Title: Aspartate aminotransferase, cytoplasmic (AAT2), Saccharomyces cerevisiae

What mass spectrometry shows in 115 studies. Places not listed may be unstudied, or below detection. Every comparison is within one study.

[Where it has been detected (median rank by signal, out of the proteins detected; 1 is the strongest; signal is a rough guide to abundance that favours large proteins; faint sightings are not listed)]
meiotic cells [no. 190 of 2600 (1 study)]
cultured cells [no. 260 of 2800 (94 studies, middle half 190 to 300)]
colonies [no. 300 of 2500 (1 study)]
yeast bread (Triticum aestivum with Saccharomyces cerevisiae) [no. 670 of 1400 (1 study)]

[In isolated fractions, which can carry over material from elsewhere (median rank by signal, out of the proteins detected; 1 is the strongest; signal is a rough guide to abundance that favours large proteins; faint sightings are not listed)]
cultured cells, vacuoles [no. 110 of 1600 (4 studies, 45 to 140)]
cultured cells, soluble fraction [no. 160 of 2200 (4 studies, 130 to 300)]
cultured cells, cytosol [no. 230 of 2600 (1 study)]
cultured cells, 12,000 g pellet [no. 310 of 3600 (1 study)]
cultured cells, mitochondria [no. 300 of 2700 (6 studies, 180 to 720)]
cultured cells, 24,000 g pellet [no. 350 of 3400 (1 study)]
cultured cells, insoluble fraction [no. 360 of 3000 (2 studies, 340 to 380)]
cultured cells, 1,000 g pellet [no. 420 of 3900 (1 study)]
cultured cells, 6,000 g pellet [no. 450 of 4000 (1 study)]
cultured cells, 3,000 g pellet [no. 470 of 3900 (1 study)]
cultured cells, polysome fraction F2 (disomes) [no. 230 of 920 (1 study)]
cultured cells, polysome fraction F3 [no. 230 of 840 (1 study)]
cultured cells, monosome fraction F1 [no. 290 of 1000 (1 study)]
cultured cells, nucleus [no. 710 of 3400 (2 studies, 440 to 970)]
cultured cells, vacuolar membrane [no. 650 of 2600 (1 study)]
cultured cells, 78,000 g pellet [no. 760 of 2800 (1 study)]
cultured cells, chromatin [no. 1100 of 4300 (2 studies, 910 to 1400)]

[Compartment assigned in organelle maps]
cytosol [yeast cells]

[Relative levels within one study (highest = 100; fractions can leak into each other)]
fractions of cultured cells: whole 100, crude membranes 30, ER membranes, Rtn1 immunoisolation 22, carbonate-washed membranes 12
fractions of cultured cells: cytosol 100, 1,000 g pellet 55, 12,000 g pellet 53, 3,000 g pellet 50, down to 78,000 g pellet 13

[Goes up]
chromatin fraction of alpha-factor G1-arrested Saccharomyces cerevisiae cells | Zeocin vs untreated, in wild-type cells | 1.3x (n=3)
Saccharomyces cerevisiae cells | Hsf1 depletion with Msn2/Msn4 deletion vs wild type, at 37 °C for 60 min | 1.9x (n=3)
haploid Saccharomyces cerevisiae cells grown in SCD medium | prior heat shock vs no heat shock, 1 h glucose starvation | 1.7x (n=4)
haploid Saccharomyces cerevisiae cells grown in SCD medium | prior heat shock vs no heat shock, 20 h glucose starvation | 1.6x (n=4)

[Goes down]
sucrose gradient fractions of formaldehyde-crosslinked cytoplasmic extracts from Saccharomyces cerevisiae BY4741 cells | 0.45 mM H2O2 (15 min) vs untreated, monosome fraction | 1.9x (n=4)
mitochondria isolated from Saccharomyces cerevisiae YPH499 cells | 37 °C vs 23 °C in wild type | 2x (n=4)

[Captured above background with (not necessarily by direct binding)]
anti-HA pull-downs from Saccharomyces cerevisiae cell lysates | HA-PUB1 mutant N pull-down vs background control pull-down | 3.1x (n=5)

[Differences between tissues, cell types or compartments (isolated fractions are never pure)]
high-speed sedimentation fractions of cross-linked lysate of Saccharomyces cerevisiae cells expressing Myc-tagged Tpk3 | pellet vs supernatant fraction, unstressed | 27x lower (n=3)
Saccharomyces cerevisiae cells expressing Elo3 bait grown in SCD complete medium | Elo3-isolated ER membranes vs whole cell lysate | 2.1x lower (n=3)
Saccharomyces cerevisiae cells expressing Rtn1 bait grown in SCD complete medium | Rtn1-isolated ER membranes vs whole cell lysate | 2.2x lower (n=3)

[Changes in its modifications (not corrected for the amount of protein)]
S297 phosphorylation (P23542): Saccharomyces cerevisiae wild-type cells grown in synthetic dextrose complete medium | nitrogen starvation vs exponential growth, wild type | 1.7x higher (n=6)